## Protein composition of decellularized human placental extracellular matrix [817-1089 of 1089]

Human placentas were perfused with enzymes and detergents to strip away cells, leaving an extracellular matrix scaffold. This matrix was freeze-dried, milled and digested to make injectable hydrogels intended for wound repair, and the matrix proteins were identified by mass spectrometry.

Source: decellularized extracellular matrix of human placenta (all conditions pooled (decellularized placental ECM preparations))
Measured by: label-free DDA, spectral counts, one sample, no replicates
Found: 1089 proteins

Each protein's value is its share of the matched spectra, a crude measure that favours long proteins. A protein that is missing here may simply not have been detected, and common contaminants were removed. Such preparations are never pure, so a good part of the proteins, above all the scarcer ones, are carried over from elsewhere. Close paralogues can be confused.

POLR2A – DNA-directed RNA polymerase II subunit RPB1 [P24928] | 0.013%, known location: nucleus and cytoplasm
DNAJA1 – DnaJ homolog subfamily A member 1 [P31689] | 0.013%, known location: membrane and cytoplasm
RPS5 – Small ribosomal subunit protein uS7 [P46782] | 0.013%, known location: cytoplasm and nucleus
ACADVL – Very long-chain specific acyl-CoA dehydrogenase, mitochondrial [P49748] | 0.013%, known location: mitochondrion
RPS24 – Small ribosomal subunit protein eS24 [P62847] | 0.013%, known location: cytoplasm and nucleus
EIF4H – Eukaryotic translation initiation factor 4H [Q15056] | 0.013%, known location: cytoplasm and perinuclear region
UBA52 – Ubiquitin-ribosomal protein eL40 fusion protein [P62987] | 0.013%, known location: cytoplasm and nucleus
SEC11A – Signal peptidase complex catalytic subunit SEC11A [P67812] | 0.013%, known location: endoplasmic reticulum
SRSF3 – Serine/arginine-rich splicing factor 3 [P84103] | 0.013%, known location: nucleus and cytoplasm
FKBP4 – Peptidyl-prolyl cis-trans isomerase FKBP4 [Q02790] | 0.013%, known location: cytoplasm and cytosol
LMAN2 – Vesicular integral-membrane protein VIP36 [Q12907] | 0.013%, known location: endoplasmic reticulum and Golgi
SMC1A – Structural maintenance of chromosomes protein 1A [Q14683] | 0.013%, known location: nucleus and chromosome
LTBP2 – Latent-transforming growth factor beta-binding protein 2 [Q14767] | 0.013%, known location: secreted and extracellular space
KHDRBS1 – KH domain-containing, RNA-binding, signal transduction-associated protein 1 [Q07666] | 0.013%, known location: nucleus and cytoplasm
NME2P1 – Putative nucleoside diphosphate kinase [O60361] | 0.013%
DAD1 – Dolichyl-diphosphooligosaccharide--protein glycosyltransferase subunit DAD1 [P61803] | 0.013%, known location: endoplasmic reticulum
AP3M1 – AP-3 complex subunit mu-1 [Q9Y2T2] | 0.013%, known location: Golgi and cytoplasmic vesicle membrane
FARSB – Phenylalanine--tRNA ligase beta subunit [Q9NSD9] | 0.013%, known location: cytoplasm
SH3GLB2 – Endophilin-B2 [Q9NR46] | 0.013%, known location: cytoplasm
TSG101 – Tumor susceptibility gene 101 protein [Q99816] | 0.013%, known location: cytoplasm and early endosome membrane
LGMN – Legumain [Q99538] | 0.013%, known location: lysosome
SEC62 – Translocation protein SEC62 [Q99442] | 0.013%, known location: endoplasmic reticulum
SNX27 – Sorting nexin-27 [Q96L92] | 0.013%, known location: early endosome membrane and cytoplasm
LRRC59 – Leucine-rich repeat-containing protein 59 [Q96AG4] | 0.013%, known location: microsome membrane and endoplasmic reticulum
UPF1 – Regulator of nonsense transcripts 1 [Q92900] | 0.013%, known location: cytoplasm and p-body
TFG – Protein TFG [Q92734] | 0.013%, known location: endoplasmic reticulum
LPCAT3 – Lysophospholipid acyltransferase 5 [Q6P1A2] | 0.013%, known location: endoplasmic reticulum
KANK3 – KN motif and ankyrin repeat domain-containing protein 3 [Q6NY19] | 0.013%
ARHGAP17 – Rho GTPase-activating protein 17 [Q68EM7] | 0.013%, known location: membrane and cytoplasm
HSD17B12 – Very-long-chain 3-oxoacyl-CoA reductase [Q53GQ0] | 0.013%, known location: endoplasmic reticulum
SBDS – Ribosome maturation protein SBDS [Q9Y3A5] | 0.013%, known location: cytoplasm and nucleus
NAP1L1 – Nucleosome assembly protein 1-like 1 [P55209] | 0.013%, known location: nucleus and melanosome
LOXL2 – Lysyl oxidase homolog 2 [Q9Y4K0] | 0.013%, known location: secreted and extracellular space
SNX8 – Sorting nexin-8 [Q9Y5X2] | 0.013%, known location: early endosome membrane
RHCE – Blood group Rh(CE) polypeptide [P18577] | 0.013%, known location: membrane
IGHG3 – Immunoglobulin heavy constant gamma 3 [P01860] | 0.013%, known location: secreted and cell membrane
ARF4 – ADP-ribosylation factor 4 [P18085] | 0.013%, known location: Golgi and membrane
P0DOX8 – Immunoglobulin lambda-1 light chain | 0.013%, known location: secreted and cell membrane
PTGES – Prostaglandin E synthase [O14684] | 0.013%, known location: membrane and cytoplasm
PLSCR1 – Phospholipid scramblase 1 [O15162] | 0.013%, known location: cell membrane and nucleus
ARL8B – ADP-ribosylation factor-like protein 8B [Q9NVJ2] | 0.013%, known location: late endosome membrane and lysosome
PAGE4 – P antigen family member 4 [O60829] | 0.013%, known location: cytoplasm and nucleus
PDHB – Pyruvate dehydrogenase E1 component subunit beta, mitochondrial [P11177] | 0.013%, known location: mitochondrion
C6 – Complement component C6 [P13671] | 0.013%, known location: secreted and target cell membrane
CD151 – CD151 antigen [P48509] | 0.013%, known location: cell membrane
SON – Protein SON [P18583] | 0.013%, known location: nucleus
TUBA4A – Tubulin alpha-4A chain [P68366] | 0.013%, known location: cytoplasm and cytoskeleton
PSMC3 – 26S proteasome regulatory subunit 6A [P17980] | 0.013%, known location: cytoplasm and nucleus
PDHA1 – Pyruvate dehydrogenase E1 component subunit alpha, somatic form, mitochondrial [P08559] | 0.013%, known location: mitochondrion
NDUFB7 – NADH dehydrogenase [ubiquinone] 1 beta subcomplex subunit 7 [P17568] | 0.013%, known location: mitochondrion
ATP1A1 – Sodium/potassium-transporting ATPase subunit alpha-1 [P05023] | 0.013%, known location: cell membrane and basolateral cell membrane
CAT – Catalase [P04040] | 0.013%, known location: peroxisome
C4BPA – C4b-binding protein alpha chain [P04003] | 0.013%, known location: secreted
SERPINA3 – Alpha-1-antichymotrypsin [P01011] | 0.013%, known location: secreted
CD5L – CD5 antigen-like [O43866] | 0.013%, known location: secreted and cytoplasm
PPP1R12A – Protein phosphatase 1 regulatory subunit 12A [O14974] | 0.013%, known location: cytoplasm and cytoskeleton
AP3B1 – AP-3 complex subunit beta-1 [O00203] | 0.013%, known location: cytoplasmic vesicle and clathrin-coated vesicle membrane
PSMC5 – 26S proteasome regulatory subunit 8 [P62195] | 0.013%, known location: cytoplasm and nucleus
PSMC2 – 26S proteasome regulatory subunit 7 [P35998] | 0.013%, known location: cytoplasm
RAB6A – Ras-related protein Rab-6A [P20340] | 0.013%, known location: Golgi and cytoplasmic vesicle
ACSL3 – Fatty acid CoA ligase Acsl3 [O95573] | 0.013%, known location: mitochondrion and peroxisome
SORBS3 – Vinexin [O60504] | 0.013%, known location: cell junction and cytoplasm
EIF4A3 – Eukaryotic initiation factor 4A-III [P38919] | 0.013%, known location: nucleus and cytoplasm
DDX5 – Probable ATP-dependent RNA helicase DDX5 [P17844] | 0.013%, known location: nucleus and nucleolus
SOD3 – Extracellular superoxide dismutase [Cu-Zn] [P08294] | 0.013%, known location: secreted and extracellular space
STS – Steryl-sulfatase [P08842] | 0.013%, known location: cytoplasmic vesicle and secretory vesicle
AAK1 – AP2-associated protein kinase 1 [Q2M2I8] | 0.013%, known location: cell membrane and membrane
RPL35A – Large ribosomal subunit protein eL33 [P18077] | 0.013%, known location: cytoplasm
GIT2 – ARF GTPase-activating protein GIT2 [Q14161] | 0.013%
PDIA5 – Protein disulfide-isomerase A5 [Q14554] | 0.013%, known location: endoplasmic reticulum
GOLGB1 – Golgin subfamily B member 1 [Q14789] | 0.013%, known location: Golgi
PSMD6 – 26S proteasome non-ATPase regulatory subunit 6 [Q15008] | 0.013%
TRAP1 – Heat shock protein 75 kDa, mitochondrial [Q12931] | 0.013%, known location: mitochondrion
WASHC5 – WASH complex subunit 5 [Q12768] | 0.013%, known location: cytoplasm and cytosol
RPL27 – Large ribosomal subunit protein eL27 [P61353] | 0.013%, known location: cytoplasm and cytosol
MARS1 – Methionine--tRNA ligase, cytoplasmic [P56192] | 0.013%, known location: cytoplasm and cytosol
PXN – Paxillin [P49023] | 0.013%, known location: cytoplasm and cytoskeleton
TFPI2 – Tissue factor pathway inhibitor 2 [P48307] | 0.013%, known location: secreted
CDH5 – Cadherin-5 [P33151] | 0.013%, known location: cell junction and adherens junction
MAPK3 – Mitogen-activated protein kinase 3 [P27361] | 0.013%, known location: cytoplasm and nucleus
DDX6 – Probable ATP-dependent RNA helicase DDX6 [P26196] | 0.013%, known location: cytoplasm and p-body
ITGA3 – Integrin alpha-3 [P26006] | 0.013%, known location: cell membrane and cell projection
RCC1 – Regulator of chromosome condensation [P18754] | 0.013%, known location: nucleus and chromosome
CAMK2G – Calcium/calmodulin-dependent protein kinase type II subunit gamma [Q13555] | 0.013%, known location: sarcoplasmic reticulum membrane
COTL1 – Coactosin-like protein [Q14019] | 0.013%, known location: cytoplasm and cytoskeleton
SYNPO2 – Synaptopodin-2 [Q9UMS6] | 0.013%, known location: nucleus and cytoplasm
TUBA1A – Tubulin alpha-1A chain [Q71U36] | 0.013%, known location: cytoplasm and cytoskeleton
PALM2AKAP2 – PALM2-AKAP2 fusion protein [Q9Y2D5] | 0.013%, known location: apical cell membrane
EIF3L – Eukaryotic translation initiation factor 3 subunit L [Q9Y262] | 0.013%, known location: cytoplasm
EXOC7 – Exocyst complex component 7 [Q9UPT5] | 0.013%, known location: cytoplasm and cytosol
PARVA – Alpha-parvin [Q9NVD7] | 0.013%, known location: cell junction and focal adhesion
EXOC1 – Exocyst complex component 1 [Q9NV70] | 0.013%, known location: midbody and midbody ring
OLFML3 – Olfactomedin-like protein 3 [Q9NRN5] | 0.013%, known location: secreted
APMAP – Adipocyte plasma membrane-associated protein [Q9HDC9] | 0.013%, known location: membrane
MEST – Mesoderm-specific transcript homolog protein [Q5EB52] | 0.013%, known location: endoplasmic reticulum
ALG2 – Alpha-1,3/1,6-mannosyltransferase ALG2 [Q9H553] | 0.013%, known location: endoplasmic reticulum
NIBAN1 – Protein Niban 1 [Q9BZQ8] | 0.013%, known location: cytoplasm and membrane
SH3GL1 – Endophilin-A2 [Q99961] | 0.013%, known location: cytoplasm and early endosome membrane
MYO18A – Unconventional myosin-XVIIIa [Q92614] | 0.013%, known location: Golgi and cytoplasm
TTC7B – Tetratricopeptide repeat protein 7B [Q86TV6] | 0.013%, known location: cytoplasm and cytosol
PEG10 – Retrotransposon-derived protein PEG10 [Q86TG7] | 0.013%, known location: extracellular vesicle membrane and cytoplasm
TMED4 – Transmembrane emp24 domain-containing protein 4 [Q7Z7H5] | 0.013%, known location: endoplasmic reticulum
ACOT9 – Acyl-coenzyme A thioesterase 9, mitochondrial [Q9Y305] | 0.013%, known location: mitochondrion
PLEKHA6 – Pleckstrin homology domain-containing family A member 6 [Q9Y2H5] | 0.013%
GNB2 – Guanine nucleotide-binding protein G(I)/G(S)/G(T) subunit beta-2 [P62879] | 0.013%, known location: cytoplasm and perinuclear region
BUB3 – Mitotic checkpoint protein BUB3 [O43684] | 0.013%, known location: nucleus and chromosome
MYL4 – Myosin light chain 4 [P12829] | 0.013%
CAPN1 – Calpain-1 catalytic subunit [P07384] | 0.013%, known location: cytoplasm and cell membrane
F10 – Coagulation factor X [P00742] | 0.013%, known location: secreted
NDUFA10 – NADH dehydrogenase [ubiquinone] 1 alpha subcomplex subunit 10, mitochondrial [O95299] | 0.013%, known location: mitochondrion
ARL6IP5 – PRA1 family protein 3 [O75915] | 0.013%, known location: endoplasmic reticulum and cell membrane
VPS26A – Vacuolar protein sorting-associated protein 26A [O75436] | 0.013%, known location: cytoplasm and endosome membrane
PLIN3 – Perilipin-3 [O60664] | 0.013%, known location: lipid droplet and endosome membrane
NIPSNAP2 – Protein NipSnap homolog 2 [O75323] | 0.013%, known location: mitochondrion
PGRMC2 – Membrane-associated progesterone receptor component 2 [O15173] | 0.013%, known location: membrane and nucleus
COL6A6 – Collagen alpha-6(VI) chain [A6NMZ7] | 0.013%, known location: secreted and extracellular space
ACTR2 – Actin-related protein 2 [P61160] | 0.013%, known location: cytoplasm and cytoskeleton
EPB41 – Protein 4.1 [P11171] | 0.013%, known location: cytoplasm and cytoskeleton
LTF – Lactotransferrin [P02788] | 0.013%, known location: secreted and cytoplasmic granule
DYNLL2 – Dynein light chain 2, cytoplasmic [Q96FJ2] | 0.013%, known location: cytoplasm and cytoskeleton
TMED9 – Transmembrane emp24 domain-containing protein 9 [Q9BVK6] | 0.01%, known location: endoplasmic reticulum and Golgi
NUDT21 – Cleavage and polyadenylation specificity factor subunit 5 [O43809] | 0.01%, known location: nucleus and cytoplasm
UQCRQ – Cytochrome b-c1 complex subunit 8 [O14949] | 0.01%, known location: mitochondrion
MGST3 – Glutathione S-transferase 3, mitochondrial [O14880] | 0.01%, known location: mitochondrion
HSPB6 – Heat shock protein beta-6 [O14558] | 0.01%, known location: cytoplasm and nucleus
YES1 – Tyrosine-protein kinase Yes [P07947] | 0.01%, known location: cell membrane and cytoplasm
NUDC – Nuclear migration protein nudC [Q9Y266] | 0.01%, known location: cytoplasm and cytoskeleton
HNRNPF – Heterogeneous nuclear ribonucleoprotein F [P52597] | 0.01%, known location: nucleus and nucleoplasm
FUBP3 – Far upstream element-binding protein 3 [Q96I24] | 0.01%, known location: nucleus
TUBB3 – Tubulin beta-3 chain [Q13509] | 0.01%, known location: cytoplasm and cytoskeleton
TUBA1C – Tubulin alpha-1C chain [Q9BQE3] | 0.01%, known location: cytoplasm and cytoskeleton
PRAF2 – PRA1 family protein 2 [O60831] | 0.01%, known location: endosome membrane
KPNA6 – Importin subunit alpha-7 [O60684] | 0.01%
NDUFS7 – NADH dehydrogenase [ubiquinone] iron-sulfur protein 7, mitochondrial [O75251] | 0.01%, known location: mitochondrion
DNPEP – Aspartyl aminopeptidase [Q9ULA0] | 0.01%, known location: cytoplasm
HOOK3 – Protein Hook homolog 3 [Q86VS8] | 0.01%, known location: cytoplasm and cytoskeleton
SF3B2 – Splicing factor 3B subunit 2 [Q13435] | 0.01%, known location: nucleus
MYO9B – Unconventional myosin-IXb [Q13459] | 0.01%, known location: cytoplasm and cell cortex
PICALM – Phosphatidylinositol-binding clathrin assembly protein [Q13492] | 0.01%, known location: cell membrane and membrane
UBAP2L – Ubiquitin-associated protein 2-like [Q14157] | 0.01%, known location: nucleus and chromosome
SCRIB – Protein scribble homolog [Q14160] | 0.01%, known location: cell membrane and cell junction
ELOC – Elongin-C [Q15369] | 0.01%, known location: nucleus
FNDC3B – Fibronectin type III domain-containing protein 3B [Q53EP0] | 0.01%, known location: membrane
CHMP1B – Charged multivesicular body protein 1b [Q7LBR1] | 0.01%, known location: cytoplasm and cytosol
TFAP2D – Transcription factor AP-2-delta [Q7Z6R9] | 0.01%, known location: nucleus
NRM – Nurim [Q8IXM6] | 0.01%, known location: nucleus
SPP2 – Secreted phosphoprotein 24 [Q13103] | 0.01%, known location: secreted
SLC2A14 – Solute carrier family 2, facilitated glucose transporter member 14 [Q8TDB8] | 0.01%, known location: cell membrane
THEM6 – Protein THEM6 [Q8WUY1] | 0.01%, known location: secreted
TUBGCP3 – Gamma-tubulin complex component 3 [Q96CW5] | 0.01%, known location: cytoplasm and cytoskeleton
COPS4 – COP9 signalosome complex subunit 4 [Q9BT78] | 0.01%, known location: cytoplasm and nucleus
ACAD9 – Complex I assembly factor ACAD9, mitochondrial [Q9H845] | 0.01%, known location: mitochondrion
GORASP2 – Golgi reassembly-stacking protein 2 [Q9H8Y8] | 0.01%, known location: Golgi and endoplasmic reticulum
DDX19A – ATP-dependent RNA helicase DDX19A [Q9NUU7] | 0.01%, known location: cytoplasm and nucleus
SRP68 – Signal recognition particle subunit SRP68 [Q9UHB9] | 0.01%, known location: cytoplasm and nucleus
TAC3 – Tachykinin-3 [Q9UHF0] | 0.01%, known location: secreted
STK3 – Serine/threonine-protein kinase 3 [Q13188] | 0.01%, known location: cytoplasm and nucleus
HTRA4 – Serine protease HTRA4 [P83105] | 0.01%, known location: secreted
NDUFS3 – NADH dehydrogenase [ubiquinone] iron-sulfur protein 3, mitochondrial [O75489] | 0.01%, known location: mitochondrion
PSMA2 – Proteasome subunit alpha type-2 [P25787] | 0.01%, known location: cytoplasm and nucleus
ATP5MG – ATP synthase F(0) complex subunit g, mitochondrial [O75964] | 0.01%, known location: mitochondrion
ENDOD1 – Endonuclease domain-containing 1 protein [O94919] | 0.01%, known location: secreted
AK1 – Adenylate kinase isoenzyme 1 [P00568] | 0.01%, known location: cytoplasm
SERPINC1 – Antithrombin-III [P01008] | 0.01%, known location: secreted and extracellular space
KLKB1 – Plasma kallikrein [P03952] | 0.01%, known location: secreted
HLA-A – HLA class I histocompatibility antigen, A alpha chain [P04439] | 0.01%, known location: cell membrane and endoplasmic reticulum
CALM1 – Calmodulin-1 [P0DP23] | 0.01%, known location: cytoplasm and cytoskeleton
CDH1 – Cadherin-1 [P12830] | 0.01%, known location: cell junction and adherens junction
GP9 – Platelet glycoprotein IX [P14770] | 0.01%, known location: membrane
PSMA5 – Proteasome subunit alpha type-5 [P28066] | 0.01%, known location: cytoplasm and nucleus
EIF5A – Eukaryotic translation initiation factor 5A-1 [P63241] | 0.01%, known location: cytoplasm and nucleus
PSMB6 – Proteasome subunit beta type-6 [P28072] | 0.01%, known location: cytoplasm and nucleus
LMOD1 – Leiomodin-1 [P29536] | 0.01%, known location: cytoplasm and myofibril
RBMX – RNA-binding motif protein, X chromosome [P38159] | 0.01%, known location: nucleus
ARL1 – ADP-ribosylation factor-like protein 1 [P40616] | 0.01%, known location: Golgi and membrane
GSK3A – Glycogen synthase kinase-3 alpha [P49840] | 0.01%
MECP2 – Methyl-CpG-binding protein 2 [P51608] | 0.01%, known location: nucleus
DAPK1 – Death-associated protein kinase 1 [P53355] | 0.01%, known location: cytoplasm and cytoskeleton
SEC13 – Protein SEC13 homolog [P55735] | 0.01%, known location: cytoplasmic vesicle and copii-coated vesicle membrane
RPL38 – Large ribosomal subunit protein eL38 [P63173] | 0.01%, known location: cytoplasm
CAV2 – Caveolin-2 [P51636] | 0.01%, known location: nucleus and cytoplasm
PHYHIPL – Phytanoyl-CoA hydroxylase-interacting protein-like [Q96FC7] | 0.01%
ARFGEF1 – Brefeldin A-inhibited guanine nucleotide-exchange protein 1 [Q9Y6D6] | 0.01%, known location: cytoplasm and perinuclear region
CNP – 2',3'-cyclic-nucleotide 3'-phosphodiesterase [P09543] | 0.01%, known location: membrane and melanosome
RNH1 – Ribonuclease inhibitor [P13489] | 0.01%, known location: cytoplasm and nucleus
HGF – Hepatocyte growth factor [P14210] | 0.01%
HCLS1 – Hematopoietic lineage cell-specific protein [P14317] | 0.01%, known location: membrane and cytoplasm
POR – NADPH--cytochrome P450 reductase [P16435] | 0.01%, known location: endoplasmic reticulum
CSNK2A2 – Casein kinase II subunit alpha' [P19784] | 0.01%, known location: nucleus and cytoplasm
PSMA1 – Proteasome subunit alpha type-1 [P25786] | 0.01%, known location: cytoplasm and nucleus
MAP4 – Microtubule-associated protein 4 [P27816] | 0.01%, known location: cytoplasm and cytoskeleton
RPL12 – Large ribosomal subunit protein uL11 [P30050] | 0.01%, known location: cytoplasm
CLIP1 – CAP-Gly domain-containing linker protein 1 [P30622] | 0.01%, known location: cytoplasm and cytoskeleton
STAT3 – Signal transducer and activator of transcription 3 [P40763] | 0.01%, known location: cytoplasm and nucleus
STAT1 – Signal transducer and activator of transcription 1-alpha/beta [P42224] | 0.01%, known location: cytoplasm and nucleus
RPS10 – Small ribosomal subunit protein eS10 [P46783] | 0.01%, known location: cytoplasm and nucleus
LRBA – Lipopolysaccharide-responsive and beige-like anchor protein [P50851] | 0.01%, known location: cell membrane and endoplasmic reticulum
HCFC1 – Host cell factor 1 [P51610] | 0.01%, known location: cytoplasm and nucleus
HDGF – Hepatoma-derived growth factor [P51858] | 0.01%, known location: nucleus and cytoplasm
AP2S1 – AP-2 complex subunit sigma [P53680] | 0.01%, known location: cell membrane and membrane
SUB1 – Activated RNA polymerase II transcriptional coactivator p15 [P53999] | 0.01%, known location: nucleus
AFDN – Afadin [P55196] | 0.01%, known location: cell junction and adherens junction
TMEM33 – Transmembrane protein 33 [P57088] | 0.01%, known location: endoplasmic reticulum and melanosome
PTPRF – Receptor-type tyrosine-protein phosphatase F [P10586] | 0.01%, known location: membrane
EIF4E – Eukaryotic translation initiation factor 4E [P06730] | 0.01%, known location: cytoplasm and p-body
PPIA – Peptidyl-prolyl cis-trans isomerase A [P62937] | 0.01%, known location: cytoplasm and secreted
CAPNS1 – Calpain small subunit 1 [P04632] | 0.01%, known location: cytoplasm and cell membrane
PPP1CA – Serine/threonine-protein phosphatase PP1-alpha catalytic subunit [P62136] | 0.01%, known location: cytoplasm and nucleus
RAB8A – Ras-related protein Rab-8A [P61006] | 0.01%, known location: cell membrane and Golgi
SLC25A12 – Electrogenic aspartate/glutamate antiporter SLC25A12, mitochondrial [O75746] | 0.01%, known location: mitochondrion
RRAS2 – Ras-related protein R-Ras2 [P62070] | 0.01%, known location: cell membrane and Golgi
PURB – Transcriptional regulator protein Pur-beta [Q96QR8] | 0.01%, known location: nucleus
MACROH2A2 – Core histone macro-H2A.2 [Q9P0M6] | 0.01%, known location: nucleus and chromosome
PDLIM1 – PDZ and LIM domain protein 1 [O00151] | 0.01%, known location: cytoplasm and cytoskeleton
PSMD12 – 26S proteasome non-ATPase regulatory subunit 12 [O00232] | 0.01%
SDCBP – Syntenin-1 [O00560] | 0.01%, known location: cell junction and focal adhesion
SPTLC1 – Serine palmitoyltransferase 1 [O15269] | 0.01%, known location: endoplasmic reticulum
AP1G1 – AP-1 complex subunit gamma-1 [O43747] | 0.01%, known location: Golgi and cytoplasmic vesicle
TOM1 – Target of Myb1 membrane trafficking protein [O60784] | 0.01%, known location: cytoplasm and endosome membrane
SRP72 – Signal recognition particle subunit SRP72 [O76094] | 0.01%, known location: cytoplasm and endoplasmic reticulum
PRPF6 – Pre-mRNA-processing factor 6 [O94906] | 0.01%, known location: nucleus and nucleoplasm
CAVIN2 – Caveolae-associated protein 2 [O95810] | 0.01%, known location: cytoplasm and cytosol
BAG2 – BAG family molecular chaperone regulator 2 [O95816] | 0.01%
CLIC3 – Chloride intracellular channel protein 3 [O95833] | 0.01%, known location: nucleus and membrane
GSR – Glutathione reductase, mitochondrial [P00390] | 0.01%, known location: mitochondrion and cytoplasm
HPX – Hemopexin [P02790] | 0.01%, known location: secreted
ARPC4 – Actin-related protein 2/3 complex subunit 4 [P59998] | 0.01%, known location: cytoplasm and cytoskeleton
AKAP12 – A-kinase anchor protein 12 [Q02952] | 0.01%, known location: cytoplasm and cell cortex
ALG5 – Dolichyl-phosphate beta-glucosyltransferase [Q9Y673] | 0.01%, known location: endoplasmic reticulum
SLC44A2 – Choline transporter-like protein 2 [Q8IWA5] | 0.01%, known location: cell membrane and mitochondrion
MCU – Calcium uniporter protein, mitochondrial [Q8NE86] | 0.01%, known location: mitochondrion
CHD5 – Chromodomain-helicase-DNA-binding protein 5 [Q8TDI0] | 0.01%, known location: nucleus and chromosome
NUP205 – Nuclear pore complex protein Nup205 [Q92621] | 0.01%, known location: nucleus and nuclear pore complex
NCLN – BOS complex subunit NCLN [Q969V3] | 0.01%, known location: endoplasmic reticulum
CCDC47 – PAT complex subunit CCDC47 [Q96A33] | 0.01%, known location: endoplasmic reticulum and rough endoplasmic reticulum membrane
FAF2 – FAS-associated factor 2 [Q96CS3] | 0.01%, known location: cytoplasm and lipid droplet
MBOAT7 – Membrane-bound acylglycerophosphatidylinositol O-acyltransferase MBOAT7 [Q96N66] | 0.01%, known location: endoplasmic reticulum
RBM14 – RNA-binding protein 14 [Q96PK6] | 0.01%, known location: nucleus and nucleolus
EFHD1 – EF-hand domain-containing protein D1 [Q9BUP0] | 0.01%, known location: mitochondrion
GOLPH3 – Golgi phosphoprotein 3 [Q9H4A6] | 0.01%, known location: Golgi and mitochondrion
ATP13A1 – Endoplasmic reticulum transmembrane helix translocase [Q9HD20] | 0.01%, known location: endoplasmic reticulum
IARS2 – Isoleucine--tRNA ligase, mitochondrial [Q9NSE4] | 0.01%, known location: mitochondrion
NLRP2 – NACHT, LRR and PYD domains-containing protein 2 [Q9NX02] | 0.01%, known location: cytoplasm
LARS1 – Leucine--tRNA ligase, cytoplasmic [Q9P2J5] | 0.01%, known location: cytoplasm
SWAP70 – Switch-associated protein 70 [Q9UH65] | 0.01%, known location: cytoplasm and cell membrane
ATP6V1H – V-type proton ATPase subunit H [Q9UI12] | 0.01%, known location: cytoplasmic vesicle and clathrin-coated vesicle membrane
DBNL – Drebrin-like protein [Q9UJU6] | 0.01%, known location: cytoplasm and cytoskeleton
LUC7L2 – Putative RNA-binding protein Luc7-like 2 [Q9Y383] | 0.01%, known location: nucleus and nucleoplasm
TBL2 – Transducin beta-like protein 2 [Q9Y4P3] | 0.01%
ABCF1 – ATP-binding cassette sub-family F member 1 [Q8NE71] | 0.01%, known location: cytoplasm and nucleus
DDX46 – Probable ATP-dependent RNA helicase DDX46 [Q7L014] | 0.01%, known location: nucleus and cajal body
SLC25A11 – Mitochondrial 2-oxoglutarate/malate carrier protein [Q02978] | 0.01%, known location: mitochondrion
CSPG4 – Chondroitin sulfate proteoglycan 4 [Q6UVK1] | 0.01%, known location: cell membrane and apical cell membrane
TAP2 – Antigen peptide transporter 2 [Q03519] | 0.01%, known location: endoplasmic reticulum
PTK2 – Focal adhesion kinase 1 [Q05397] | 0.01%, known location: cell junction and focal adhesion
CD47 – Leukocyte surface antigen CD47 [Q08722] | 0.01%, known location: cell membrane
FGL1 – Fibrinogen-like protein 1 [Q08830] | 0.01%, known location: secreted
BST1 – ADP-ribosyl cyclase/cyclic ADP-ribose hydrolase 2 [Q10588] | 0.01%, known location: cell membrane
AIMP2 – Aminoacyl tRNA synthase complex-interacting multifunctional protein 2 [Q13155] | 0.01%, known location: cytoplasm and cytosol
TUSC3 – Dolichyl-diphosphooligosaccharide--protein glycosyltransferase subunit TUSC3 [Q13454] | 0.01%, known location: endoplasmic reticulum
MTX1 – Metaxin-1 [Q13505] | 0.01%, known location: membrane and mitochondrion
DAG1 – Dystroglycan 1 [Q14118] | 0.01%, known location: secreted and extracellular space
DOCK1 – Dedicator of cytokinesis protein 1 [Q14185] | 0.01%, known location: cytoplasm and membrane
EBI3 – Interleukin-27 subunit beta [Q14213] | 0.01%, known location: secreted
CAPRIN1 – Caprin-1 [Q14444] | 0.01%, known location: cytoplasm and cytoplasmic ribonucleoprotein granule
SF3B3 – Splicing factor 3B subunit 3 [Q15393] | 0.01%, known location: nucleus
MAPRE2 – Microtubule-associated protein RP/EB family member 2 [Q15555] | 0.01%, known location: cytoplasm and cytoskeleton
SRSF7 – Serine/arginine-rich splicing factor 7 [Q16629] | 0.01%, known location: nucleus and cytoplasm
ANO6 – Anoctamin-6 [Q4KMQ2] | 0.01%, known location: cell membrane
FAM98B – Protein FAM98B [Q52LJ0] | 0.01%, known location: nucleus and cytoplasm
DOCK11 – Dedicator of cytokinesis protein 11 [Q5JSL3] | 0.01%
ECPAS – Proteasome adapter and scaffold protein ECM29 [Q5VYK3] | 0.01%, known location: endoplasmic reticulum and endosome
SAMM50 – Sorting and assembly machinery component 50 homolog [Q9Y512] | 0.01%, known location: mitochondrion and cytoplasm